# Mus musculus Outer dynein arm-docking complex subunit 2 (Odad2)

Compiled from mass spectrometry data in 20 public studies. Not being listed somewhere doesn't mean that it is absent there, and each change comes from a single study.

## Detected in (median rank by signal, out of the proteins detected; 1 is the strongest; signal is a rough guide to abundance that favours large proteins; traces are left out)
  sperm	#280 of 4200 (3 studies, 260 to 1200)
  round spermatids	#990 of 6100 (2 studies, 900 to 1100)
  testis	#1100 of 4400 (6 studies, 450 to 1800)
  lineage-negative bone marrow cells	#1300 of 4000 (1 study)
  naive CD4+ T cells	#1900 of 3100 (1 study)
  alveolar type 2 cells	#2600 of 3700 (1 study)
  forebrain	#3600 of 7600 (1 study)
  brain endothelial cells	#3900 of 7200 (1 study)
  gonadal adipose tissue	#4100 of 6400 (1 study)
  lung	#4800 of 8500 (4 studies, 3900 to 5300)

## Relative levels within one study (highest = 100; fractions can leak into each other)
  bone marrow 100, lung 25, gonadal adipose tissue 21, subcutaneous white adipose tissue 19, down to large intestine 11

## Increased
  early diplotene vs late pachytene spermatocytes [sorted male germ cells from mouse testis]: 1.5-fold (n=3)

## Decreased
  human aromatase overexpression (AROM+) vs wild type [testis of 11-month-old male mice]: 2.7-fold (n=3)